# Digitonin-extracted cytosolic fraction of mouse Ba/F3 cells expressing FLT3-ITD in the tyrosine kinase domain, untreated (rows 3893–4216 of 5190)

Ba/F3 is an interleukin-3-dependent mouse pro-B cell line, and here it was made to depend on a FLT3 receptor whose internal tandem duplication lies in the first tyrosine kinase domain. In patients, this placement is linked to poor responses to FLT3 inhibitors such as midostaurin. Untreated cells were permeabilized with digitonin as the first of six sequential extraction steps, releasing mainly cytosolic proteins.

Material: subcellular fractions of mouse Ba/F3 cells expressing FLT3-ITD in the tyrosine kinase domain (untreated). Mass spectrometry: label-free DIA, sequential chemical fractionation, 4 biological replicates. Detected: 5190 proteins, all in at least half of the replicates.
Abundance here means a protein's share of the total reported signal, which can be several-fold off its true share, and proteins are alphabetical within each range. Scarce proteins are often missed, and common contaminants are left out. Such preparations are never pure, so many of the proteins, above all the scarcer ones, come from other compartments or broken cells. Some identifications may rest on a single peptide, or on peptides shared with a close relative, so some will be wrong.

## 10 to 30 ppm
  2310057M21Rik
  2610301B20Rik
  Abtb1 [Q99LJ2] | annotated in: cytoplasm
  Acbd3 [Q8BMP6] | annotated in: Golgi and mitochondrion
  Acot9 [Q9R0X4] | annotated in: mitochondrion
  Acsl1 [P41216] | annotated in: mitochondrion and peroxisome
  Adprm [Q99KS6]
  Alas1 [Q8VC19] | annotated in: mitochondrion
  Alkbh1 [P0CB42] | annotated in: nucleus
  Ankib1 [Q6ZPS6]
  Ankmy2 [Q3TPE9] | annotated in: cell projection and cilium
  Arhgap28 [Q8BN58]
  Arhgap31 [A6X8Z5] | annotated in: cell projection and lamellipodium
  Arhgef18 [Q6P9R4] | annotated in: cytoplasm and cytoskeleton
  Arl6 [O88848] | annotated in: cell projection and cilium membrane
  Atp11b [Q6DFW5] | annotated in: recycling endosome membrane and early endosome
  Atp1a3 [Q6PIC6] | annotated in: cell membrane
  Bank1 [Q80VH0]
  Bbx [Q8VBW5] | annotated in: nucleus
  Bcap31 [Q61335] | annotated in: endoplasmic reticulum
  Bet1 [O35623] | annotated in: endoplasmic reticulum and Golgi
  Bpgm [P15327]
  Braf [P28028] | annotated in: nucleus and cytoplasm
  Brca1 [P48754] | annotated in: nucleus and chromosome
  Brf1 [Q8CFK2] | annotated in: nucleus
  Brix1 [Q9DCA5] | annotated in: nucleus and nucleolus
  Cbfa2t2 [O70374] | annotated in: nucleus
  Ccm2 [Q8K2Y9] | annotated in: cytoplasm
  Ccnt2 [Q7TQK0] | annotated in: cytoplasm and perinuclear region
  Cdc34 [Q8CFI2] | annotated in: cytoplasm and nucleus
  Cdca3 [Q99M54] | annotated in: cytoplasm and cytosol
  Cdk18 [Q04899]
  Cdk5rap2 [Q8K389] | annotated in: cytoplasm and cytoskeleton
  Cebpb [P28033] | annotated in: nucleus and cytoplasm
  Chd1 [P40201] | annotated in: nucleus and cytoplasm
  Chd8 [Q09XV5] | annotated in: nucleus
  Chek2 [Q9Z265] | annotated in: nucleus and pml body
  Chm [Q9QXG2] | annotated in: cytoplasm and cytosol
  Commd10 [Q8JZY2] | annotated in: cytoplasm and nucleus
  Coq9 [Q8K1Z0] | annotated in: mitochondrion
  Crbn [Q8C7D2] | annotated in: cytoplasm and nucleus
  Csgalnact2 [Q8C1F4] | annotated in: Golgi
  Ctif [Q6PEE2] | annotated in: cytoplasm and perinuclear region
  Cuedc1 [Q8R3V6]
  Dctd [Q8K2D6]
  Ddx50 [Q99MJ9] | annotated in: nucleus and nucleolus
  Dgka [O88673] | annotated in: cytoplasm and cytosol
  Diexf
  Dnajc11 [Q5U458] | annotated in: mitochondrion
  Dnttip1 [Q99LB0] | annotated in: nucleus
  Dus4l [Q32M08]
  Dync1li2 [Q6PDL0] | annotated in: cytoplasm and cytoskeleton
  E2f8 [Q58FA4] | annotated in: nucleus
  Edem3 [Q2HXL6] | annotated in: endoplasmic reticulum
  Eef2kmt [Q3UZW7] | annotated in: cytoplasm
  Eif1b [Q9CXU9]
  Epsti1 [Q8VDI1]
  Exoc6b [A6H5Z3]
  F2r [P30558] | annotated in: cell membrane
  Fam117a [Q7TNF9]
  Fam193a [Q8CGI1]
  Fam204a [Q8C6C7]
  Fbxo21 [Q8VDH1]
  Fcho2 [Q3UQN2] | annotated in: membrane and clathrin-coated pit
  Fnbp4 [Q6ZQ03]
  Foxj3 [Q8BUR3] | annotated in: nucleus
  Foxo3 [Q9WVH4] | annotated in: cytoplasm and cytosol
  Gpatch8 [A2A6A1]
  Gpr107 [Q8BUV8] | annotated in: cell membrane and Golgi
  Gtf2h4 [O70422] | annotated in: nucleus
  Gzmc [P08882] | annotated in: cytolytic granule
  Hars2 [Q99KK9] | annotated in: mitochondrion
  Hdac7 [Q8C2B3] | annotated in: nucleus and cytoplasm
  Hmox2 [O70252] | annotated in: microsome membrane and endoplasmic reticulum
  Hras [Q61411] | annotated in: cell membrane and Golgi
  Igf1r [Q60751] | annotated in: cell membrane
  Ints4 [Q8CIM8] | annotated in: nucleus and cytoplasm
  Ipo13 [Q8K0C1] | annotated in: cytoplasm and nucleus
  Iqsec1 [Q8R0S2] | annotated in: cytoplasm and nucleus
  Iqsec2 [Q5DU25] | annotated in: cytoplasm
  Itm2b [O89051] | annotated in: Golgi and cell membrane
  Kat8 [Q9D1P2] | annotated in: nucleus and chromosome
  Kbtbd2 [G3X9X1]
  Kctd10 [Q922M3] | annotated in: nucleus
  Khdc4 [Q3TCX3] | annotated in: nucleus and cytoplasm
  Khk [P97328]
  Kif13a [Q9EQW7] | annotated in: Golgi and cytoplasm
  Kif1bp
  Klhdc3 [Q8VEM9] | annotated in: cytoplasm
  Klhl9 [Q6ZPT1]
  Lcmt2 [Q8BYR1]
  Lpin2 [Q99PI5] | annotated in: nucleus and cytoplasm
  Ltv1 [Q6NSQ7]
  Lztfl1 [Q9JHQ5] | annotated in: cytoplasm
  Map3k2 [Q61083] | annotated in: cytoplasm and nucleus
  Mbd2 [Q9Z2E1] | annotated in: nucleus and chromosome
  Mcfd2 [Q8K5B2] | annotated in: endoplasmic reticulum and Golgi
  Mcm10 [Q0VBD2] | annotated in: nucleus
  Med20 [Q9R0X0] | annotated in: nucleus
  Med21 [Q9CQ39] | annotated in: nucleus
  Med22 [Q62276] | annotated in: nucleus
  Med6 [Q921D4] | annotated in: nucleus
  Micall2 [Q3TN34] | annotated in: cell membrane and cell junction
  Mrtfb [P59759] | annotated in: nucleus
  Mtm1 [Q9Z2C5] | annotated in: cytoplasm and cell membrane
  Mtmr3 [Q8K296] | annotated in: cytoplasm and cytosol
  Naa80 [Q9R123] | annotated in: cytoplasm and cytosol
  Naip6 [Q9JIB6]
  Ncoa3 [O09000] | annotated in: cytoplasm and nucleus
  Nedd1 [P33215] | annotated in: cytoplasm and cytoskeleton
  Nek1 [P51954] | annotated in: nucleus and cytoplasm
  Nfkbia [Q9Z1E3] | annotated in: cytoplasm and nucleus
  Ngp [O08692] | annotated in: secreted and cytoplasmic granule
  Nlrp1b
  Nmi [O35309] | annotated in: cytoplasm and nucleus
  Noc2l [Q9WV70] | annotated in: nucleus and nucleoplasm
  Noct [O35710] | annotated in: cytoplasm and nucleus
  Nol7 [Q9D7Z3] | annotated in: nucleus and nucleolus
  Nop14 [Q8R3N1] | annotated in: nucleus and nucleolus
  Nop9 [Q8BMC4]
  Nrbf2 [Q8VCQ3] | annotated in: nucleus and cytoplasm
  Nuggc [D3YWJ0] | annotated in: nucleus
  Oas3 [Q8VI93] | annotated in: cytoplasm and nucleus
  Osbpl8 [B9EJ86] | annotated in: endoplasmic reticulum and nucleus
  Paxx [Q8K0Y7] | annotated in: nucleus and chromosome
  Pcf11 [G3X9Z4] | annotated in: nucleus
  Pde3b [Q61409] | annotated in: membrane
  Pex7 [P97865] | annotated in: cytoplasm and cytosol
  Pgk2 [P09041] | annotated in: cytoplasm
  Pgpep1 [Q9ESW8] | annotated in: cytoplasm
  Pik3ca [P42337]
  Pitpnm1 [O35954] | annotated in: cytoplasm and Golgi
  Plekhg3 [Q4VAC9] | annotated in: cytoplasm and cytoskeleton
  Plscr3 [Q9JIZ9] | annotated in: mitochondrion and nucleus
  Pmf1 [Q9CPV5] | annotated in: nucleus and chromosome
  Pms2 [P54279] | annotated in: nucleus
  Pole2 [O54956] | annotated in: nucleus
  Polr3c [Q9D483] | annotated in: nucleus
  Polr3h [Q9D2C6] | annotated in: nucleus
  Ppm1h [Q3UYC0] | annotated in: nucleus and cytoplasm
  Ppp4r1 [Q8K2V1]
  Prkce [P16054] | annotated in: cytoplasm and cytoskeleton
  Prpf4b
  Psrc1 [Q9D0P7] | annotated in: cytoplasm and cytoskeleton
  Rala [P63321] | annotated in: cell membrane and cleavage furrow
  Rbm15 [Q0VBL3] | annotated in: nucleus and nucleoplasm
  Rexo4 [Q6PAQ4] | annotated in: nucleus and nucleolus
  Rhbdf2 [Q80WQ6] | annotated in: endoplasmic reticulum
  Rmc1 [Q8VC42] | annotated in: lysosome and late endosome membrane
  Rnf14 [Q9JI90] | annotated in: cytoplasm and nucleus
  Rnf214 [Q8BFU3]
  Rpf2 [Q9JJ80] | annotated in: nucleus and nucleolus
  Rptor [Q8K4Q0] | annotated in: cytoplasm and lysosome
  Rsrc2 [A2RTL5]
  Rtfdc1
  Sap30 [O88574] | annotated in: nucleus
  Scamp1 [Q8K021] | annotated in: Golgi and recycling endosome membrane
  Scamp4 [Q9JKV5] | annotated in: membrane
  Sdhaf2 [Q8C6I2] | annotated in: mitochondrion
  Sec11a [Q9R0P6] | annotated in: endoplasmic reticulum
  Sema4b [Q62179] | annotated in: membrane
  Senp8 [Q9D2Z4]
  Setx [A2AKX3] | annotated in: nucleus and nucleoplasm
  Sh3bp1 [P55194] | annotated in: cell projection and cell junction
  Shank3 [Q4ACU6] | annotated in: cytoplasm and synapse
  Sipa1l3 [G3X9J0] | annotated in: apical cell membrane
  Sirt5 [Q8K2C6] | annotated in: mitochondrion and cytoplasm
  Slc4a2 [P13808] | annotated in: apical cell membrane and basolateral cell membrane
  Slc7a5 [Q9Z127] | annotated in: apical cell membrane and cell membrane
  Snx7 [Q9CY18] | annotated in: early endosome membrane
  Sox6 [P40645] | annotated in: nucleus and cytoplasm
  Ss18 [Q62280] | annotated in: nucleus
  Ssna1 [Q9JJ94] | annotated in: nucleus and cytoplasm
  Stam [P70297] | annotated in: cytoplasm and early endosome membrane
  Stambpl1 [Q76N33]
  Taf5l [Q91WQ5] | annotated in: nucleus
  Tango6 [Q8C3S2] | annotated in: membrane
  Tbc1d13 [Q8R3D1] | annotated in: membrane and cytoplasm
  Tmco6 [Q8BQX5] | annotated in: membrane
  Tnfrsf26 [P83626] | annotated in: membrane
  Tom1l2 [Q5SRX1]
  Tpmt [O55060] | annotated in: cytoplasm
  Traf2 [P39429] | annotated in: cytoplasm
  Trit1 [Q80UN9] | annotated in: mitochondrion and cytoplasm
  Trub2 [Q91WG3] | annotated in: mitochondrion
  Tsc2 [Q61037] | annotated in: lysosome and cytoplasm
  Tti2 [Q8BGV4]
  Ttll11 [A4Q9F4] | annotated in: cytoplasm and cytoskeleton
  Txlng [Q8BHN1] | annotated in: nucleus and cytoplasm
  Ubap1 [Q8BH48] | annotated in: cytoplasm and cytosol
  Ufl1 [Q8CCJ3] | annotated in: endoplasmic reticulum and cytoplasm
  Ulk3 [Q3U3Q1] | annotated in: cytoplasm
  Urb1 [Q571H0] | annotated in: nucleus and nucleolus
  Urgcp [Q5NCI0] | annotated in: cytoplasm and nucleus
  Vamp4 [O70480] | annotated in: Golgi
  Virma [A2AIV2] | annotated in: nucleus and nucleoplasm
  Vps8 [Q0P5W1]
  Wdr44 [Q6NVE8] | annotated in: cytoplasm and cytosol
  Wdyhv1
  Wee1 [P47810] | annotated in: nucleus
  Zc3h13 [E9Q784] | annotated in: nucleus and nucleoplasm
  Zcchc17 [Q9ESX4] | annotated in: nucleus and nucleolus
  Zeb1 [Q64318] | annotated in: nucleus
  Zmiz1 [Q6P1E1] | annotated in: nucleus and nucleoplasm
  Znf787 [Q8BIF9] | annotated in: nucleus

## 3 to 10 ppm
  1110059E24Rik
  1110059G10Rik
  3110009E18Rik
  Abi2 [P62484] | annotated in: cell projection and lamellipodium
  Actr3b [Q641P0] | annotated in: cytoplasm and cytoskeleton
  Adar [Q99MU3] | annotated in: cytoplasm and nucleus
  Adat3 [Q6PAT0]
  Aes
  Agfg2 [Q80WC7]
  Ahnak
  Akap8l [Q9R0L7] | annotated in: nucleus and pml body
  Akap9 [Q70FJ1] | annotated in: Golgi and cytoplasm
  Akt3 [Q9WUA6] | annotated in: nucleus and cytoplasm
  Armc9 [Q9D2I5] | annotated in: cytoplasm and cytoskeleton
  Atf2 [P16951] | annotated in: nucleus and cytoplasm
  Atp4a [Q64436] | annotated in: apical cell membrane
  Bphl [Q8R164] | annotated in: mitochondrion
  Ccdc186 [Q8C9S4]
  Cd37 [Q61470] | annotated in: cell membrane
  Chmp2b [Q8BJF9] | annotated in: cytoplasm and cytosol
  Chrna4 [O70174] | annotated in: synaptic cell membrane and cell membrane
  Cradd [O88843] | annotated in: cytoplasm and nucleus
  Crocc [Q8CJ40] | annotated in: cytoplasm and cytoskeleton
  Cul5 [Q9D5V5] | annotated in: nucleus
  Dag1 [Q62165] | annotated in: secreted and extracellular space
  Dcp2 [Q9CYC6] | annotated in: cytoplasm and p-body
  Ddx10 [Q80Y44] | annotated in: cytoplasm and nucleus
  Ddx11 [Q6AXC6] | annotated in: nucleus and nucleolus
  Ddx31 [Q6NZQ2] | annotated in: nucleus and nucleolus
  Dennd3 [A2RT67] | annotated in: cytoplasm
  Dpp7 [Q9ET22] | annotated in: lysosome and cytoplasmic vesicle
  Eef1a2 [P62631] | annotated in: endoplasmic reticulum
  Epn1 [Q80VP1] | annotated in: cytoplasm and cell membrane
  Eps8l2 [Q99K30] | annotated in: cytoplasm and cell projection
  Ergic1 [Q9DC16] | annotated in: endoplasmic reticulum and Golgi
  Fam117b [Q3U3E2]
  Fam83h [Q148V8] | annotated in: cytoplasm and cytoskeleton
  Fbxo5 [Q7TSG3] | annotated in: nucleus and cytoplasm
  Fbxw11 [Q5SRY7] | annotated in: cytoplasm and nucleus
  Fv4 [P11370]
  Gimap4 [Q99JY3] | annotated in: cytoplasm and cytosol
  Gli2 [Q0VGT2] | annotated in: nucleus and cytoplasm
  Gmeb1 [Q9JL60] | annotated in: nucleus and cytoplasm
  Hace1 [Q3U0D9] | annotated in: Golgi and cytoplasm
  Heatr6 [Q6P1G0]
  Helz [Q6DFV5] | annotated in: nucleus
  Hps3 [Q91VB4] | annotated in: cytoplasm and cytosol
  Ice1 [E9Q286] | annotated in: nucleus and cajal body
  Ift27 [Q9D0P8] | annotated in: cell projection and cilium
  Inpp1 [P49442]
  Ints1 [Q6P4S8] | annotated in: nucleus
  Ip6k1 [Q6PD10] | annotated in: cytoplasm and nucleus
  Ipp [P28575] | annotated in: cytoplasm and cytoskeleton
  Irak1 [Q62406] | annotated in: cytoplasm and nucleus
  Kbtbd4 [Q8R179]
  Kif22 [Q3V300] | annotated in: nucleus and cytoplasm
  Klhl26 [Q8BGY4]
  Knl1 [Q66JQ7] | annotated in: nucleus and chromosome
  Krr1 [Q8BGA5] | annotated in: nucleus and nucleolus
  Ktn1 [Q61595] | annotated in: endoplasmic reticulum
  Kyat1 [Q8BTY1] | annotated in: cytoplasm and cytosol
  Lpin1 [Q91ZP3] | annotated in: mitochondrion and cytoplasm
  Mcm3ap [Q9WUU9] | annotated in: cytoplasm and nucleus
  Mdm4 [O35618] | annotated in: nucleus
  Mios [Q8VE19] | annotated in: lysosome
  Mis18bp1 [Q80WQ8] | annotated in: nucleus and chromosome
  Mknk1 [O08605]
  Mt1 [P02802]
  Mtx2 [O88441] | annotated in: mitochondrion
  Mzt2 [Q9CQ25] | annotated in: cytoplasm and cytoskeleton
  Naip2 [Q9QUK4]
  Ncoa1 [P70365] | annotated in: nucleus
  Nenf [Q9CQ45] | annotated in: secreted and extracellular space
  Nom1 [Q3UFM5] | annotated in: nucleus and nucleolus
  Nprl2 [Q9WUE4] | annotated in: lysosome
  Pacs2 [Q3V3Q7] | annotated in: endoplasmic reticulum and mitochondrion
  Pank1 [Q8K4K6] | annotated in: nucleus and nucleolus
  Pank2 [Q7M753] | annotated in: cytoplasm and cytosol
  Papolg [Q6PCL9] | annotated in: nucleus
  Parp4 [E9PYK3] | annotated in: cytoplasm and nucleus
  Pde4a [O89084] | annotated in: cytoplasm and cytosol
  Plekhb2 [Q9QZC7] | annotated in: recycling endosome membrane
  Plp2 [Q9R1Q7] | annotated in: membrane
  Proser1 [Q5PRE5]
  Ptprcap [Q64697] | annotated in: membrane
  R3hdm4 [Q4VBF2] | annotated in: nucleus
  Rab31 [Q921E2] | annotated in: early endosome and Golgi
  Rad17 [Q6NXW6] | annotated in: nucleus and chromosome
  Rgs14 [P97492] | annotated in: nucleus and pml body
  Rictor [Q6QI06] | annotated in: cell membrane and endoplasmic reticulum
  Ripor2 [Q80U16] | annotated in: cytoplasm and cytoskeleton
  Rufy3 [Q9D394] | annotated in: cytoplasm and endomembrane system
  Serpinb6b
  Slain2 [Q8CI08] | annotated in: cytoplasm and cytoskeleton
  Slc30a1 [Q60738] | annotated in: cell membrane and basolateral cell membrane
  Slfn9 [B1ARD6] | annotated in: cytoplasm
  Sp1 [O89090] | annotated in: nucleus and cytoplasm
  Spidr [Q8BGX7] | annotated in: nucleus
  Srek1ip1 [Q4V9W2]
  Stag1 [Q9D3E6] | annotated in: nucleus and chromosome
  Tank [P70347] | annotated in: cytoplasm
  Tbc1d17 [Q8BYH7] | annotated in: cytoplasmic vesicle and autophagosome
  Tbp [P29037] | annotated in: nucleus
  Tent2 [Q91YI6] | annotated in: cytoplasm and nucleus
  Tent4b [Q68ED3] | annotated in: nucleus and nucleolus
  Thoc2 [B1AZI6] | annotated in: nucleus and cytoplasm
  Tle1 [Q62440] | annotated in: nucleus and cytoplasm
  Togaram1 [Q6A070] | annotated in: cell projection and cilium
  Trappc6b [Q9D289] | annotated in: Golgi and endoplasmic reticulum
  Trim11 [Q99PQ2] | annotated in: cytoplasm and nucleus
  Trim14 [Q8BVW3] | annotated in: mitochondrion and cytoplasmic vesicle
  Trim58 [Q5NCC9]
  Tspan8 [Q8R3G9] | annotated in: cell membrane
  Ttk [P35761]
  Ubl5 [Q9EPV8] | annotated in: cytoplasm and nucleus
  Vrk3 [Q8K3G5] | annotated in: nucleus and cytoplasm
  Wdfy1 [E9Q4P1] | annotated in: early endosome
  Zer1 [Q80ZJ6]
  Znrf2 [Q71FD5] | annotated in: endosome membrane and lysosome